Yif1a – Protein YIF1 in Rattus norvegicus

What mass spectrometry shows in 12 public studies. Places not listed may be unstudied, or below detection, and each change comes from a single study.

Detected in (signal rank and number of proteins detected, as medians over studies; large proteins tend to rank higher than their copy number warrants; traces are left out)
* Sertoli cells [#2000 of 4400 (1 study)]
* spermatocytes [#2000 of 4300 (1 study)]
* bone marrow mesenchymal stromal cells [#2800 of 7300 (1 study)]
* spermatids [#2100 of 4200 (1 study)]
* cultured neuronal cells [#2600 of 6300 (1 study)]
* glomerulus [#2600 of 6200 (1 study)]
* kidney tubules [#2700 of 5900 (1 study)]
* liver [#2800 of 5600 (2 studies, 2500 to 3100)]
* heart [#3200 of 6500 (2 studies, 2900 to 3600)]
* INS-1E cells [#4200 of 10000 (1 study)]
* atrial cardiomyocytes [#2900 of 4400 (1 study)]
* right atrium [#3900 of 5700 (1 study)]

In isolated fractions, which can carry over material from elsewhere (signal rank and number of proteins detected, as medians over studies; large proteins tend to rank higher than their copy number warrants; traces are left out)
* liver, microsomes [#1000 of 5400 (1 study)]
* INS-1E cells, membranes [#2100 of 9300 (1 study)]

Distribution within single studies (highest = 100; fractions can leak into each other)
* fractions of INS-1E cells: membranes 100, whole 40, nucleus 36, cytoplasm 2

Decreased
* 3 days of differentiation vs undifferentiated myoblasts — membrane-enriched fraction of rat L6 myoblast cell line differentiated into myotubes — 1.4× (n=3)
* 7-day myotubes vs undifferentiated myoblasts — membrane-enriched fraction of rat L6 myoblast cell line differentiated into myotubes — 1.4× (n=3)

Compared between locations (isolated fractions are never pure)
* cytoplasm vs total lysate — Rattus norvegicus INS-1E cells — 25× lower (n=3)
* membrane fraction vs total lysate — Rattus norvegicus INS-1E cells — 2.1× higher (n=3)